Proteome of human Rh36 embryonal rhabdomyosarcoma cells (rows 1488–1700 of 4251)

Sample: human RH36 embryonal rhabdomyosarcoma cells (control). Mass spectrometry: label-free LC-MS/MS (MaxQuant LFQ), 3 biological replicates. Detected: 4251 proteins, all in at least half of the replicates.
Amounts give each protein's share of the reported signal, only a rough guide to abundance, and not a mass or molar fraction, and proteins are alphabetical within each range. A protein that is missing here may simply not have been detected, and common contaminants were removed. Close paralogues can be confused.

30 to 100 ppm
- ACAA1, 3-ketoacyl-CoA thiolase, peroxisomal [P09110]
- ACADSB, Short/branched chain specific acyl-CoA dehydrogenase, mitochondrial [P45954]
- ACOT13, Acyl-coenzyme A thioesterase 13 [Q9NPJ3]
- ACSL4, Long-chain-fatty-acid--CoA ligase 4 [O60488]
- ADAM9, Disintegrin and metalloproteinase domain-containing protein 9 [Q13443]
- AHNAK2, Protein AHNAK2 [Q8IVF2]
- AIMP2, Aminoacyl tRNA synthase complex-interacting multifunctional protein 2 [Q13155]
- AK3, GTP:AMP phosphotransferase AK3, mitochondrial [Q9UIJ7]
- AKAP8, A-kinase anchor protein 8 [O43823]
- ALDH1L2, Mitochondrial 10-formyltetrahydrofolate dehydrogenase [Q3SY69]
- ALG2, Alpha-1,3/1,6-mannosyltransferase ALG2 [Q9H553]
- ANK2, Ankyrin-2 [Q01484]
- APOO, MICOS complex subunit MIC26 [Q9BUR5]
- ARF4, ADP-ribosylation factor 4 [P18085]
- ARMCX1, Armadillo repeat-containing X-linked protein 1 [Q9P291]
- ARPC3, Actin-related protein 2/3 complex subunit 3 [O15145]
- ATP5MJ, ATP synthase F(0) complex subunit j, mitochondrial [P56378]
- ATPAF1, ATP synthase mitochondrial F1 complex assembly factor 1 [Q5TC12]
- ATXN10, Ataxin-10 [Q9UBB4]
- ATXN2L, Ataxin-2-like protein [Q8WWM7]
- BAG2, BAG family molecular chaperone regulator 2 [O95816]
- BCAM, Basal cell adhesion molecule [P50895]
- BCKDHA, 2-oxoisovalerate dehydrogenase subunit alpha, mitochondrial [P12694]
- BCL2L13, Bcl-2-like protein 13 [Q9BXK5]
- BET1, BET1 homolog [O15155]
- BPNT2, Golgi-resident adenosine 3',5'-bisphosphate 3'-phosphatase [Q9NX62]
- CAPN2, Calpain-2 catalytic subunit [P17655]
- CARD19, Caspase recruitment domain-containing protein 19 [Q96LW7]
- CASK, Peripheral plasma membrane protein CASK [O14936]
- CCDC51, Mitochondrial potassium channel [Q96ER9]
- CDH13, Cadherin-13 [P55290]
- CDK1, Cyclin-dependent kinase 1 [P06493]
- CELF1, CUGBP Elav-like family member 1 [Q92879]
- CENPF, Centromere protein F [P49454]
- CENPV, Centromere protein V [Q7Z7K6]
- CHAMP1, Chromosome alignment-maintaining phosphoprotein 1 [Q96JM3]
- CISD1, CDGSH iron-sulfur domain-containing protein 1 [Q9NZ45]
- CNDP2, Cytosolic non-specific dipeptidase [Q96KP4]
- COPS3, COP9 signalosome complex subunit 3 [Q9UNS2]
- COPS4, COP9 signalosome complex subunit 4 [Q9BT78]
- COX20, Cytochrome c oxidase assembly protein COX20, mitochondrial [Q5RI15]
- COX7C, Cytochrome c oxidase subunit 7C, mitochondrial [P15954]
- CSDE1, Cold shock domain-containing protein E1 [O75534]
- CSRP1, Cysteine and glycine-rich protein 1 [P21291]
- CTBP1, C-terminal-binding protein 1 [Q13363]
- CTCF, Transcriptional repressor CTCF [P49711]
- CWC22, Pre-mRNA-splicing factor CWC22 homolog [Q9HCG8]
- CYRIB, CYFIP-related Rac1 interactor B [Q9NUQ9]
- DCAF13, DDB1- and CUL4-associated factor 13 [Q9NV06]
- DCAKD, Dephospho-CoA kinase domain-containing protein [Q8WVC6]
- DDX24, ATP-dependent RNA helicase DDX24 [Q9GZR7]
- DDX42, ATP-dependent RNA helicase DDX42 [Q86XP3]
- DDX54, ATP-dependent RNA helicase DDX54 [Q8TDD1]
- DIDO1, Death-inducer obliterator 1 [Q9BTC0]
- DNAJC19, Mitochondrial import inner membrane translocase subunit TIM14 [Q96DA6]
- DNAJC3, DnaJ homolog subfamily C member 3 [Q13217]
- DNTTIP2, Deoxynucleotidyltransferase terminal-interacting protein 2 [Q5QJE6]
- DPY30, Protein dpy-30 homolog [Q9C005]
- EHMT2, Histone-lysine N-methyltransferase EHMT2 [Q96KQ7]
- EIF2AK2, Interferon-induced, double-stranded RNA-activated protein kinase [P19525]
- EIF3G, Eukaryotic translation initiation factor 3 subunit G [O75821]
- EIF5, Eukaryotic translation initiation factor 5 [P55010]
- EIF5B, Eukaryotic translation initiation factor 5B [O60841]
- EIF6, Eukaryotic translation initiation factor 6 [P56537]
- EMC2, ER membrane protein complex subunit 2 [Q15006]
- EMC3, ER membrane protein complex subunit 3 [Q9P0I2]
- ERGIC3, Endoplasmic reticulum-Golgi intermediate compartment protein 3 [Q9Y282]
- FAM98B, Protein FAM98B [Q52LJ0]
- FAU, Ubiquitin-like FUBI-ribosomal protein eS30 fusion protein [P62861]
- FECH, Ferrochelatase, mitochondrial [P22830]
- FOXRED1, FAD-dependent oxidoreductase domain-containing protein 1 [Q96CU9]
- GADD45GIP1, Large ribosomal subunit protein mL64 [Q8TAE8]
- GAR1, H/ACA ribonucleoprotein complex subunit 1 [Q9NY12]
- GBF1, Golgi-specific brefeldin A-resistance guanine nucleotide exchange factor 1 [Q92538]
- GCN1, Stalled ribosome sensor GCN1 [Q92616]
- GIGYF2, GRB10-interacting GYF protein 2 [Q6Y7W6]
- GMPS, GMP synthase [glutamine-hydrolyzing] [P49915]
- GNL2, Nucleolar GTP-binding protein 2 [Q13823]
- GNPAT, Dihydroxyacetone phosphate acyltransferase [O15228]
- GPX1, Glutathione peroxidase 1 [P07203]
- GPX8, Probable glutathione peroxidase 8 [Q8TED1]
- GRN, Progranulin [P28799]
- GTF3C5, General transcription factor 3C polypeptide 5 [Q9Y5Q8]
- H1-1, Histone H1.1 [Q02539]
- H3C15, Histone H3.2 [Q71DI3]
- HACD3, Very-long-chain (3R)-3-hydroxyacyl-CoA dehydratase 3 [Q9P035]
- HINT1, Adenosine 5'-monophosphoramidase HINT1 [P49773]
- HMGA2, High mobility group protein HMGI-C [P52926]
- HRAS, GTPase HRas [P01112]
- HTRA2, Serine protease HTRA2, mitochondrial [O43464]
- IDH3G, Isocitrate dehydrogenase [NAD] subunit gamma, mitochondrial [P51553]
- IFI16, Gamma-interferon-inducible protein 16 [Q16666]
- ILKAP, Integrin-linked kinase-associated serine/threonine phosphatase 2C [Q9H0C8]
- INTS3, Integrator complex subunit 3 [Q68E01]
- JAGN1, Protein jagunal homolog 1 [Q8N5M9]
- JAM3, Junctional adhesion molecule C [Q9BX67]
- KGD4, Alpha-ketoglutarate dehydrogenase component 4 [P82909]
- KLC1, Kinesin light chain 1 [Q07866]
- KLHL42, Kelch-like protein 42 [Q9P2K6]
- LARS2, Leucine--tRNA ligase, mitochondrial [Q15031]
- LCLAT1, Lysocardiolipin acyltransferase 1 [Q6UWP7]
- LEMD2, LEM domain-containing protein 2 [Q8NC56]
- LSM8, U6 snRNA-associated Sm-like protein LSm8 [O95777]
- MAK16, Protein MAK16 homolog [Q9BXY0]
- MBD3, Methyl-CpG-binding domain protein 3 [O95983]
- MBNL1, Muscleblind-like protein 1 [Q9NR56]
- METAP1, Methionine aminopeptidase 1 [P53582]
- MEX3D, RNA-binding protein MEX3D [Q86XN8]
- MFN2, Mitofusin-2 [O95140]
- MMUT, Methylmalonyl-CoA mutase, mitochondrial [P22033]
- MPHOSPH10, U3 small nucleolar ribonucleoprotein protein MPP10 [O00566]
- MRPL1, Large ribosomal subunit protein uL1m [Q9BYD6]
- MRPL16, Large ribosomal subunit protein uL16m [Q9NX20]
- MRPL41, Large ribosomal subunit protein mL41 [Q8IXM3]
- MRPL50, Large ribosomal subunit protein mL50 [Q8N5N7]
- MRPL53, Large ribosomal subunit protein mL53 [Q96EL3]
- MRPS17, Small ribosomal subunit protein uS17m [Q9Y2R5]
- MRPS18A, Large ribosomal subunit protein mL66 [Q9NVS2]
- MRPS18B, Small ribosomal subunit protein mS40 [Q9Y676]
- MRPS31, Small ribosomal subunit protein mS31 [Q92665]
- NCAPG, Condensin complex subunit 3 [Q9BPX3]
- NCKAP1, Nck-associated protein 1 [Q9Y2A7]
- NDC1, Nucleoporin NDC1 [Q9BTX1]
- NDUFA5, NADH dehydrogenase [ubiquinone] 1 alpha subcomplex subunit 5 [Q16718]
- NDUFA6, NADH dehydrogenase [ubiquinone] 1 alpha subcomplex subunit 6 [P56556]
- NDUFB9, NADH dehydrogenase [ubiquinone] 1 beta subcomplex subunit 9 [Q9Y6M9]
- NDUFV2, NADH dehydrogenase [ubiquinone] flavoprotein 2, mitochondrial [P19404]
- NFU1, NFU1 iron-sulfur cluster scaffold homolog, mitochondrial [Q9UMS0]
- NOC3L, Nucleolar complex protein 3 homolog [Q8WTT2]
- NPTN, Neuroplastin [Q9Y639]
- NRM, Nurim [Q8IXM6]
- NSUN2, RNA cytosine C(5)-methyltransferase NSUN2 [Q08J23]
- NUDT19, Acyl-coenzyme A diphosphatase NUDT19 [A8MXV4]
- NUP88, Nuclear pore complex protein Nup88 [Q99567]
- OSBPL8, Oxysterol-binding protein-related protein 8 [Q9BZF1]
- OSGEPL1, tRNA N6-adenosine threonylcarbamoyltransferase, mitochondrial [Q9H4B0]
- PACSIN2, Protein kinase C and casein kinase substrate in neurons protein 2 [Q9UNF0]
- PALM2AKAP2, PALM2-AKAP2 fusion protein [Q9Y2D5]
- PDAP1, 28 kDa heat- and acid-stable phosphoprotein [Q13442]
- PDCD5, Programmed cell death protein 5 [O14737]
- PDP1, [Pyruvate dehydrogenase [acetyl-transferring]]-phosphatase 1, mitochondrial [Q9P0J1]
- PLAUR, Urokinase plasminogen activator surface receptor [Q03405]
- PLD3, 5'-3' exonuclease PLD3 [Q8IV08]
- PLXNB2, Plexin-B2 [O15031]
- PNMA1, Paraneoplastic antigen Ma1 [Q8ND90]
- POLR1A, DNA-directed RNA polymerase I subunit RPA1 [O95602]
- PREB, Guanine nucleotide-exchange factor SEC12 [Q9HCU5]
- PSMB6, Proteasome subunit beta type-6 [P28072]
- PSMD4, 26S proteasome non-ATPase regulatory subunit 4 [P55036]
- PSMD8, 26S proteasome non-ATPase regulatory subunit 8 [P48556]
- PTBP2, Polypyrimidine tract-binding protein 2 [Q9UKA9]
- PWP2, Periodic tryptophan protein 2 homolog [Q15269]
- PXDN, Peroxidasin homolog [Q92626]
- RAI14, Ankycorbin [Q9P0K7]
- RALB, Ras-related protein Ral-B [P11234]
- RBM12B, RNA-binding protein 12B [Q8IXT5]
- RBM15, RNA-binding protein 15 [Q96T37]
- RBM22, Pre-mRNA-splicing factor RBM22 [Q9NW64]
- RETSAT, All-trans-retinol 13,14-reductase [Q6NUM9]
- RFC4, Replication factor C subunit 4 [P35249]
- RHOG, Rho-related GTP-binding protein RhoG [P84095]
- RHOT2, Mitochondrial Rho GTPase 2 [Q8IXI1]
- RPA2, Replication protein A 32 kDa subunit [P15927]
- RPL39P5/RPL39, Putative ribosomal protein eL39-like 5 [Q59GN2]
- RRP1, Ribosomal RNA processing protein 1 homolog A [P56182]
- SAE1, SUMO-activating enzyme subunit 1 [Q9UBE0]
- SCAMP3, Secretory carrier-associated membrane protein 3 [O14828]
- SEC16A, Protein transport protein Sec16A [O15027]
- SGTA, Small glutamine-rich tetratricopeptide repeat-containing protein alpha [O43765]
- SH3BGRL3, SH3 domain-binding glutamic acid-rich-like protein 3 [Q9H299]
- SH3GL1, Endophilin-A2 [Q99961]
- SKIC8, Superkiller complex protein 8 [Q9GZS3]
- SLC27A4, Long-chain fatty acid transport protein 4 [Q6P1M0]
- SMARCD1, SWI/SNF-related matrix-associated actin-dependent regulator of chromatin subfamily D member 1 [Q96GM5]
- SMC6, Structural maintenance of chromosomes protein 6 [Q96SB8]
- SOAT1, Sterol O-acyltransferase 1 [P35610]
- SOD2, Superoxide dismutase [Mn], mitochondrial [P04179]
- SPOUT1, 28S rRNA (uridine-N(3))-methyltransferase [Q5T280]
- SRP68, Signal recognition particle subunit SRP68 [Q9UHB9]
- SRP72, Signal recognition particle subunit SRP72 [O76094]
- SRSF5, Serine/arginine-rich splicing factor 5 [Q13243]
- STRBP, Spermatid perinuclear RNA-binding protein [Q96SI9]
- SYNE2, Nesprin-2 [Q8WXH0]
- SYNJ2BP, Synaptojanin-2-binding protein [P57105]
- TAMM41, Phosphatidate cytidylyltransferase, mitochondrial [Q96BW9]
- TASOR, Protein TASOR [Q9UK61]
- TBCB, Tubulin-folding cofactor B [Q99426]
- TBL1XR1, F-box-like/WD repeat-containing protein TBL1XR1 [Q9BZK7]
- TIMM10, Mitochondrial import inner membrane translocase subunit Tim10 [P62072]
- TLN2, Talin-2 [Q9Y4G6]
- TMEM205, Transmembrane protein 205 [Q6UW68]
- TMEM245, Transmembrane protein 245 [Q9H330]
- TMSB4X, Thymosin beta-4 [P62328]
- TMX2, Thioredoxin-related transmembrane protein 2 [Q9Y320]
- TNC, Tenascin [P24821]
- TNKS1BP1, 182 kDa tankyrase-1-binding protein [Q9C0C2]
- TOR1A, Torsin-1A [O14656]
- TOR1AIP2, Torsin-1A-interacting protein 2 [Q8NFQ8]
- TOR1B, Torsin-1B [O14657]
- UBA2, SUMO-activating enzyme subunit 2 [Q9UBT2]
- UBA52, Ubiquitin-ribosomal protein eL40 fusion protein [P62987]
- UBQLN4, Ubiquilin-4 [Q9NRR5]
- UGDH, UDP-glucose 6-dehydrogenase [O60701]
- USO1, General vesicular transport factor p115 [O60763]
- USP14, Ubiquitin carboxyl-terminal hydrolase 14 [P54578]
- UTP18, U3 small nucleolar RNA-associated protein 18 homolog [Q9Y5J1]
- VAMP3, Vesicle-associated membrane protein 3 [Q15836]
- WDR46, WD repeat-containing protein 46 [O15213]
- WDR75, WD repeat-containing protein 75 [Q8IWA0]
- WIZ, Protein Wiz [O95785]
- ZC3H18, Zinc finger CCCH domain-containing protein 18 [Q86VM9]
- ZMYM3, Zinc finger MYM-type protein 3 [Q14202]
- ZW10, Centromere/kinetochore protein zw10 homolog [O43264]